## RAB31, member RAS onco family (RAB31), Bos taurus [A0AAA9SC02]

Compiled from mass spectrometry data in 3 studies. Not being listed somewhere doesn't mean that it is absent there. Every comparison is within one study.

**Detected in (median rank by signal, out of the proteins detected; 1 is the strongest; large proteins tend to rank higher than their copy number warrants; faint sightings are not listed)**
milk somatic cells	#560 of 1500 (1 study)
arcuate nucleus	#2600 of 4300 (1 study)
testis	#3100 of 4400 (1 study)